erp44, Endoplasmic reticulum protein 44 in Danio rerio

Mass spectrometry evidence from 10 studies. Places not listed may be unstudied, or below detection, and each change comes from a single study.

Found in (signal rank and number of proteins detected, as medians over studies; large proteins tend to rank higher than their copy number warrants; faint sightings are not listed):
PAC2 cells	#590 of 6400 (1 study)
sperm	#630 of 4700 (1 study)
embryo	#720 of 3800 (1 study)
liver	#840 of 5200 (1 study)
endothelial cells	#680 of 2000 (1 study)
atrium	#1100 of 5300 (1 study)
heart atrium	#540 of 830 (1 study)
ventricle	#1300 of 5000 (1 study)
larva	#850 of 1300 (1 study)
larval trunk	#1900 of 5700 (1 study)
eye	#1300 of 2700 (1 study)

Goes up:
bbs1 knockout vs wild type, in whole eyes of adult zebrafish: 2× (n=4)
day 14 (stationary phase) vs day 8 (exponential phase), in zebrafish PAC2 embryonic cell line cultured cells: 1.5× (n=4)
day 28 (late stationary phase) vs day 4 (early exponential phase), in zebrafish PAC2 embryonic cell line cultured cells: 1.7× (n=3)
day 18 (early stationary phase) vs day 7 (mid-exponential phase), in zebrafish PAC2 embryonic cell line cultured cells: 1.5× (n=3)